Title: Homo sapiens RCOR1 – REST corepressor 1 [Q9UKL0] (entries 1 to 291 of 583)

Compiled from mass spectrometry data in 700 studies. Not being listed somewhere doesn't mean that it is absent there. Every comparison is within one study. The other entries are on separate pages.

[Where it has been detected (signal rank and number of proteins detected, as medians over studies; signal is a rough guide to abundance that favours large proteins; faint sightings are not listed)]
* SK-MEL-239 cells | #100 of 4700 (1 study)
* CHLA-266 cells | #520 of 2700 (1 study)
* decidua | #470 of 1900 (1 study)
* Merkel cell carcinoma xenograft tumor (Homo sapiens with Mus musculus) | #1200 of 11000 (1 study)
* TEX cells | #1100 of 6800 (1 study)
* mammary xenograft tumor (Homo sapiens with Mus musculus) | #1300 of 8100 (1 study)
* T-ALL cells | #1000 of 4800 (2 studies, 590 to 1400)
* hematopoietic stem cells | #880 of 3500 (1 study)
* imBMEP-A cells | #900 of 3500 (1 study)
* mammary epithelial and breast cancer cell lines | #1000 of 4300 (1 study)
* Ewing sarcoma xenograft tumors (Homo sapiens with Mus musculus) | #1300 of 5600 (1 study)
* Flp-In T-REx 293 cells | #1600 of 8300 (1 study)
* EBC-1 cells | #1500 of 7100 (1 study)
* KYSE-270 cells | #1600 of 8300 (1 study)
* VL-17A cells | #1500 of 6100 (1 study)
* trophectoderm-like cells | #1700 of 8600 (1 study)
* BeWo b30 cells | #1200 of 4000 (1 study)
* osteosarcoma cells | #1600 of 7100 (1 study)
* D283 Med cells | #1900 of 9600 (1 study)
* naive pluripotent stem cells | #1300 of 4300 (1 study)
* N/TERT-1 keratinocytes | #1600 of 6900 (1 study)
* PeTa cells | #1200 of 3700 (1 study)
* NALM-6 cells | #1800 of 8100 (1 study)
* RD cells (Homo sapiens with Enterovirus A71) | #1100 of 2600 (1 study)
* BT-474 cells | #1600 of 5800 (4 studies, 1300 to 1800)
* LNCaP AI cells | #1700 of 6700 (1 study)
* THP-1 cells (Homo sapiens with Semliki Forest virus) | #1500 of 4900 (1 study)
* HEL92.1.7 cells | #1600 of 5800 (1 study)
* MCF7 and T47D cells | #1800 of 7400 (1 study)
* MEL202 R625G-DEG cells | #1900 of 7900 (1 study)
* WaGa cells (Homo sapiens with Merkel cell polyomavirus) | #1400 of 4200 (1 study)
* OCI-Ly1 cells | #1900 of 7900 (1 study)
* HFFF-TERT fibroblasts (Homo sapiens with human cytomegalovirus) | #1600 of 5800 (1 study)
* A673 cells | #1700 of 5900 (2 studies, 1200 to 2100)
* SET-2 cells | #1700 of 5900 (1 study)
* KBM-7 cells | #1900 of 7500 (1 study)
* MKL-1 cells (Homo sapiens with Merkel cell polyomavirus) | #1400 of 3900 (1 study)
* ML-2 cells | #1700 of 5800 (1 study)
* Jurkat cells | #1700 of 6200 (17 studies, middle half 1400 to 2300)
* KM12 cells | #1800 of 6700 (1 study)
* giant cell tumor of bone cells | #1900 of 7000 (1 study)
* MCF7-TR cells | #1200 of 3100 (1 study)
* TIG-3 cells | #1800 of 6700 (1 study)
* HBLAK cells | #1100 of 2400 (1 study)
* MCF-7 cells | #1600 of 4800 (28 studies, middle half 1100 to 1900)
* THP-1 cells | #1600 of 5000 (14 studies, middle half 1300 to 2100)
* SU.86.86 cells | #2000 of 7900 (1 study)
* OVCAR-3 cells | #2100 of 8700 (2 studies, 1800 to 2500)
* Mast97 cells | #2200 of 8700 (1 study)
* MV4-11 cells | #1800 of 6300 (6 studies, 1400 to 2100)
* NB1 cells | #2100 of 8300 (2 studies)
* HL-60 cells | #1700 of 5500 (4 studies, 1200 to 2200)
* K562 cells | #1800 of 6000 (22 studies, middle half 1500 to 2300)
* OCI-AML3 cells | #1500 of 4300 (3 studies, 1200 to 2300)
* peripheral blood leukemia cells | #1800 of 5600 (3 studies, 1600 to 2200)
* stem cell-derived cerebral organoids | #1800 of 5600 (1 study)
* BE(2)-C cells | #1800 of 5400 (2 studies, 1600 to 1900)
* iPSC-derived neurons | #1900 of 6300 (2 studies, 510 to 3300)
* Kasumi-1 cells | #1800 of 5200 (2 studies, 1100 to 2400)
* A549-hACE2 cells | #2000 of 6700 (1 study)
* gastric cancer cell lines | #2100 of 7500 (1 study)
* acute myeloid leukemia cells | #1600 of 4300 (1 study)
* iPSC-derived midbrain progenitor cells | #2000 of 6700 (1 study)
* neuroblastoma cells | #1300 of 2700 (2 studies, 1100 to 1400)
* A549-hACE2 cells (Homo sapiens with Severe acute respiratory syndrome coronavirus 2) | #2000 of 6700 (1 study)
* peripheral blood AML blasts | #1800 of 5500 (1 study)
* MOLM-13 cells | #1900 of 5800 (3 studies, 1700 to 2200)
* pancreatic cancer cell lines | #1500 of 3500 (1 study)
* TT cells | #2200 of 8100 (1 study)
* OCI-AML2 cells | #1800 of 5200 (2 studies, 1600 to 2000)
* T47D cells | #1700 of 4800 (7 studies, 1300 to 2600)
* OMM2.3 cells | #1400 of 3300 (1 study)
* LOUCY cells | #1500 of 3600 (1 study)
* MOLT-4 cells | #1900 of 5600 (2 studies, 1800 to 2000)
* BT-20 cells | #2000 of 6000 (2 studies, 1300 to 2600)
* PLB-985 cells | #2000 of 5900 (1 study)
* JJN-3 cells | #2400 of 8400 (1 study)
* NCI-H1568 cells | #2200 of 7200 (1 study)
* blastocyst | #1900 of 5800 (1 study)
* HMC3 cells | #2300 of 8100 (2 studies, 1600 to 3100)
* SK-N-BE(2) cells (Homo sapiens with Human alphaherpesvirus 3) | #1900 of 5600 (1 study)
* OCI-AML5 cells | #2000 of 5900 (1 study)
* NCI-H929 cells | #2400 of 8500 (1 study)
* UT-7 cells | #2000 of 5900 (1 study)
* KARPAS-45 cells | #1500 of 3400 (1 study)
* H460 cells | #2100 of 6500 (1 study)
* SUM159PT cells | #2100 of 6000 (4 studies, 1900 to 2600)
* MAST109 cells | #2500 of 8700 (1 study)
* KCNR cells | #2500 of 8700 (1 study)
* CCRF-CEM cells | #1600 of 3600 (1 study)
* HCT-15 cells | #2100 of 5900 (2 studies, 1600 to 2500)
* A2780 cells | #2300 of 7300 (3 studies, 560 to 3600)
* iPSC-derived macrophages | #2600 of 9100 (1 study)
* SK-BR-3 cells | #2000 of 5700 (2 studies, 1800 to 2200)
* Flp-In 293 cells | #2400 of 7700 (1 study)
* iPSC-derived cardiomyocytes | #2200 of 6200 (3 studies, 1400 to 3000)
* KG-1a cells | #2100 of 6000 (1 study)
* H441 cells | #2400 of 7600 (3 studies, 1600 to 2700)
* MDA-MB-468 cells | #2200 of 6200 (4 studies, 1500 to 3400)
* NB4 cells | #1900 of 4900 (2 studies, 1800 to 2000)
* HaCaT cells (Homo sapiens with Human alphaherpesvirus 1) | #2100 of 5800 (1 study)
* COR-L24 cells | #2600 of 8500 (1 study)
* RPE1 cells | #2000 of 5100 (2 studies, 87 to 3900)
* PL-21 cells | #2100 of 5700 (1 study)
* Calu-3 cells (Homo sapiens with Severe acute respiratory syndrome coronavirus 2) | #2400 of 7400 (4 studies, 2100 to 4600)
* MDA-MB-231-LM2 cells | #2100 of 5600 (1 study)
* RS4;11 cells | #2200 of 5800 (1 study)
* HAP1 cells | #2400 of 7100 (9 studies, middle half 2000 to 2600)
* SIG-M5 cells | #2200 of 5800 (1 study)
* B-ALL cells | #1200 of 1800 (1 study)
* HEK293 Flp-In cells | #2600 of 8400 (1 study)
* Patu-T cells | #1500 of 2800 (1 study)
* H1299 cells | #2400 of 7300 (3 studies, 2100 to 4500)
* OECM-1 cells | #2300 of 6700 (1 study)
* leukemic stem/progenitor cells | #2500 of 7800 (1 study)
* bone marrow mesenchymal stem cells | #2400 of 7100 (1 study)
* GSC456 glioblastoma stem cells | #2400 of 7000 (1 study)
* HEK293 cells | #2400 of 7000 (34 studies, middle half 2200 to 3100)
* JeKo-1 cells | #2200 of 5500 (1 study)
* Mono-Mac-6 cells | #2200 of 6000 (1 study)
* A549 cells (Homo sapiens with Simian adenovirus Y25 with Severe acute respiratory syndrome coronavirus 2) | #2300 of 6400 (1 study)
* T24 cells | #2600 of 7700 (2 studies, 2300 to 2800)
* pancreatic cancer cells | #2300 of 6300 (3 studies, 2100 to 2400)
* prostate cancer cells | #2400 of 7100 (3 studies, 460 to 2800)
* LP-1 cells | #2600 of 8100 (1 study)
* U937 cells | #2100 of 5400 (6 studies, 1300 to 3000)
* urothelial tumor cells | #1800 of 3700 (1 study)
* SCC13 cells | #1900 of 4400 (1 study)
* SUP-T1 cells | #1600 of 3100 (1 study)
* trophoblast stem cells | #2100 of 5200 (2 studies, 1400 to 2800)
* glioblastoma cells | #2500 of 7200 (3 studies, 1300 to 5700)
* HPAF-II cells | #2100 of 4900 (1 study)
* PEER cells | #1700 of 3400 (1 study)
* LS1034 cells | #2600 of 7900 (1 study)
* HEL cells | #2200 of 5500 (1 study)
* CD8+ T cells | #1500 of 2600 (1 study)
* SK-N-BE(2) cells | #2400 of 6600 (2 studies, 2200 to 2600)
* PEO1 cells | #2400 of 6300 (1 study)
* glioblastoma stem cells | #1800 of 3400 (1 study)
* ABC-1 cells | #1700 of 3300 (1 study)
* embryonic stem cells | #2700 of 8100 (4 studies, 1800 to 3700)
* MM6 cells | #2300 of 5900 (1 study)
* prostate cancer organoids | #2500 of 7100 (1 study)
* fibroblasts (Homo sapiens with Human betaherpesvirus 5) | #2500 of 6900 (1 study)
* SKOV3-IP1 cells | #2400 of 6300 (1 study)
* EOL-1 cells | #2300 of 5900 (1 study)
* SEM cells | #2700 of 8100 (1 study)
* mobilized peripheral blood CD34+ cells | #2800 of 8300 (1 study)
* Hs 578T cells | #2300 of 5600 (2 studies, 1800 to 2800)
* OV81.2 cells | #2600 of 7200 (1 study)
* HPB-ALL cells | #1700 of 3200 (1 study)
* BxPC-3 cells | #1800 of 3400 (2 studies)
* LS180 cells | #3200 of 11000 (1 study)
* KG-1 cells | #2400 of 6000 (1 study)
* MO3.13 cells | #1700 of 3100 (1 study)
* QBI-293 cells | #2600 of 7000 (1 study)
* MDA-MB-231 cells | #2300 of 5600 (24 studies, middle half 1800 to 2900)
* THP-1 macrophages | #2300 of 5500 (5 studies, 2100 to 3000)
* SK-N-BE(2)-C cells | #2100 of 4700 (1 study)
* HSB-2 cells | #1800 of 3300 (1 study)
* mesangial cells | #2600 of 6800 (1 study)
* urothelial tumoroids | #1900 of 3800 (1 study)
* SNU-387 cells | #2500 of 6300 (2 studies, 420 to 4600)
* granulosa cells | #2400 of 5700 (1 study)
* T-REx-293 cells | #2700 of 7100 (2 studies, 2400 to 2900)
* AML cells | #2400 of 5800 (4 studies, 1200 to 3800)
* BT-549 cells | #2400 of 5900 (4 studies, 2000 to 2700)
* low-grade serous ovarian carcinoma cell lines | #2300 of 5500 (1 study)
* ME-1 cells | #2400 of 5800 (1 study)
* SH-SY5Y cells | #2800 of 7500 (11 studies, middle half 2400 to 3600)
* NCI-H660 cells | #3100 of 9500 (1 study)
* LM2 cells | #2700 of 7400 (1 study)
* LM3 cells | #2300 of 5300 (1 study)
* C-28/I2 cells | #2000 of 3800 (1 study)
* Ishikawa cells | #2300 of 5400 (2 studies, 2200 to 2500)
* colon cancer cells | #2500 of 6100 (1 study)
* SNU-C5 cells (Homo sapiens with Escherichia coli) | #3000 of 9100 (1 study)
* AC16 cells (Homo sapiens with Severe acute respiratory syndrome coronavirus 2) | #2100 of 4400 (1 study)
* choroid plexus organoids | #2500 of 6300 (1 study)
* RD cells | #2800 of 7700 (2 studies, 2800 to 2900)
* DLD-1 cells | #2600 of 6600 (5 studies, 2100 to 3100)
* PSN1 cells | #3000 of 8900 (1 study)
* HaCaT cells | #2700 of 7100 (4 studies, 2200 to 2800)
* MIA PaCa-2 cells | #2500 of 6100 (9 studies, middle half 2000 to 2900)
* SNU-C5 cells | #2900 of 8000 (1 study)
* OPM-2 cells | #2900 of 8100 (1 study)
* OE33 cells | #2200 of 4600 (2 studies, 1500 to 3000)
* A549 cells | #2800 of 7300 (17 studies, middle half 2400 to 3200)
* iPSC-derived cardiac cells | #2700 of 6800 (1 study)
* keratinocytes | #2200 of 4600 (2 studies, 1900 to 2500)
* A549 cells (Homo sapiens with Human adenovirus C serotype 5) | #2500 of 5600 (1 study)
* MOLT-16 cells | #1900 of 3400 (1 study)
* metastatic pancreatic ductal adenocarcinoma tumor | #2800 of 7000 (1 study)
* P12-ICHIKAWA cells | #1900 of 3300 (1 study)
* cultured adipocytes | #2600 of 6000 (1 study)
* EGI-1 cells | #2500 of 5800 (1 study)
* ventricular zone | #1700 of 2600 (1 study)
* SW620 cells | #2700 of 6800 (3 studies, 1900 to 3900)
* RH36 cells | #2200 of 4300 (1 study)
* NCI-H292 cells | #2600 of 6000 (1 study)
* SW480 cells | #2800 of 6900 (7 studies, 1900 to 3900)
* cultured breast cell line | #2800 of 6900 (1 study)
* Caco-2 cells | #2500 of 5700 (4 studies, 1000 to 3100)
* PC-3 cells | #2800 of 7200 (6 studies, 2400 to 3000)
* colorectal cancer organoids | #2700 of 6300 (2 studies, 1900 to 3400)
* ALL-SIL cells | #1900 of 3300 (1 study)
* Ramos cells | #2500 of 5500 (4 studies, 2000 to 3900)
* SK-OV-3 cells | #2100 of 3900 (1 study)
* luminal progenitor cells | #2600 of 5800 (1 study)
* HepG2 cells | #2800 of 7200 (15 studies, middle half 2400 to 3100)
* low-density neutrophils | #1900 of 3200 (1 study)
* thymus | #1900 of 3100 (1 study)
* MCF10A cells | #2800 of 6800 (6 studies, 2000 to 3900)
* SKM-1 cells | #2600 of 6000 (1 study)
* THP-1 macrophages (Homo sapiens with Vaccinia virus) | #2900 of 7200 (1 study)
* osteoblasts | #2900 of 7100 (1 study)
* lung adenocarcinoma cells | #2900 of 7100 (2 studies, 1100 to 4600)
* iPS cells | #2200 of 4300 (3 studies, 2100 to 3200)
* OV231 cells | #2900 of 7200 (1 study)
* cancer cell lines | #2800 of 6900 (2 studies, 2700 to 3000)
* lentoid bodies | #3200 of 8700 (1 study)
* Caco-2 cells (Homo sapiens with Severe acute respiratory syndrome coronavirus 2) | #2500 of 5100 (4 studies, 2100 to 3300)
* iPSC-derived microglia | #2800 of 6700 (2 studies, 1900 to 3800)
* AsPC-1 cells | #2500 of 5300 (2 studies, 2100 to 2900)
* SW1710 cells | #1700 of 2500 (1 study)
* GP2d cells | #2700 of 6200 (1 study)
* PNT1A cells | #2500 of 5300 (1 study)
* SaOS-2 cells | #2600 of 5400 (2 studies, 1900 to 3200)
* 22Rv1 cells | #2700 of 6000 (5 studies, 2300 to 3800)
* neural stem cells | #3200 of 8400 (2 studies, 3100 to 3400)
* HCC1937 cells | #2200 of 4100 (1 study)
* neural progenitor cells | #3000 of 7300 (3 studies, 2900 to 5000)
* iPSC-derived neural cells | #3200 of 8300 (1 study)
* 1321N1 cells | #3700 of 11000 (1 study)
* AC16 cells | #2800 of 6500 (2 studies, 2600 to 3100)
* bone marrow stromal stem cells | #2200 of 3700 (1 study)
* HEK293T cells | #2800 of 6300 (30 studies, middle half 2200 to 3200)
* cervical squamous cell carcinoma cells | #2800 of 6300 (1 study)
* LNCaP cells | #2800 of 6300 (5 studies, 2200 to 3000)
* LPS141 cells | #2900 of 6600 (1 study)
* 293T cells (Homo sapiens with Severe acute respiratory syndrome coronavirus 2) | #3100 of 7600 (1 study)
* U2OS cells | #2900 of 6400 (11 studies, middle half 2400 to 3500)
* patient-derived glioblastoma cells | #2300 of 4100 (1 study)
* EA.hy926 cells | #3200 of 7900 (2 studies, 2900 to 3500)
* vertebra | #2700 of 5700 (1 study)
* A431 cells | #3200 of 8000 (2 studies, 1900 to 4400)
* ERα-CALUX cells | #2500 of 4700 (1 study)
* DU145 cells | #2800 of 6200 (2 studies, 2700 to 2900)
* retinal pigment epithelium | #3000 of 7100 (1 study)
* iPSC-derived neuronal cells | #3100 of 7600 (1 study)
* 293T cells | #3100 of 7600 (1 study)
* RKO cells | #3000 of 7000 (5 studies, 2200 to 3400)
* enteroids | #2900 of 6300 (1 study)
* NIH:OVCAR-3 cells | #2500 of 4900 (1 study)
* SF188 cells | #1900 of 2800 (1 study)
* diffuse intrinsic pontine glioma cells | #2100 of 3300 (1 study)
* cardiac organoids | #2600 of 5100 (2 studies, 1600 to 3600)
* A375R cells | #2700 of 5600 (1 study)
* Huh7 cells | #3100 of 7400 (9 studies, middle half 3000 to 3400)
* Huh7 cells (Homo sapiens with Severe acute respiratory syndrome coronavirus 2) | #3200 of 7600 (1 study)
* PANC-1 cells | #3100 of 7200 (4 studies, 2400 to 3900)
* HT-1080 cells | #3400 of 8500 (2 studies, 3200 to 3600)
* head and neck squamous cell carcinoma tumor | #3500 of 9200 (1 study)
* cholangiocytes | #3200 of 7500 (1 study)
* tonsil | #2600 of 5000 (1 study)
* cultured cancer cells | #3400 of 8300 (1 study)
* tumor pericytes | #2800 of 5600 (1 study)
* A549 cells (Homo sapiens with Severe acute respiratory syndrome coronavirus 2) | #2900 of 6000 (2 studies, 2600 to 3200)
* HSMM-C3 cells | #2400 of 4100 (1 study)
* intestinal epithelial cell monolayers | #2800 of 5500 (1 study)
* UM-UC-3 cells | #2400 of 4100 (2 studies, 2000 to 2800)
* MD55A3 cells | #3300 of 7700 (1 study)
* A549 cells (Homo sapiens with Influenza A virus) | #3100 of 7100 (4 studies, 2700 to 3800)
* GAMG cells | #3100 of 7000 (2 studies, 2800 to 3500)
* Panc 10.05 cells | #2800 of 5500 (1 study)
* NCI-H2030 cells | #2800 of 5600 (2 studies, 2600 to 3000)
* RERF-LC-KJ cells | #2200 of 3300 (1 study)
* U-87 MG cells | #3400 of 7900 (2 studies, 3200 to 3600)
* medulloblastoma | #3300 of 7700 (2 studies, 2300 to 4400)
* U1 cells (Homo sapiens with Human immunodeficiency virus 1) | #3100 of 6400 (1 study)
* Huh7 cells (Homo sapiens with SARS coronavirus) | #3100 of 6500 (1 study)
* skin tumor | #3100 of 6500 (1 study)
* SiHa cells (Homo sapiens with Human papillomavirus type 16) | #2400 of 3900 (1 study)
* A375 cells | #3000 of 6100 (11 studies, middle half 2700 to 3600)
* induced pluripotent stem cells | #3400 of 7800 (12 studies, middle half 2900 to 4400)
* colon organoids | #3300 of 7500 (1 study)
* HK-2 cells (Homo sapiens with Severe acute respiratory syndrome coronavirus 2) | #2600 of 4300 (1 study)
* HCT116 cells | #3000 of 6000 (23 studies, middle half 2400 to 3300)
* CD34+ hematopoietic stem/progenitor cells | #3300 of 7000 (1 study)
* NT2-D1 cells | #2700 of 4800 (1 study)
* MUTZ-3 cells | #2500 of 4200 (1 study)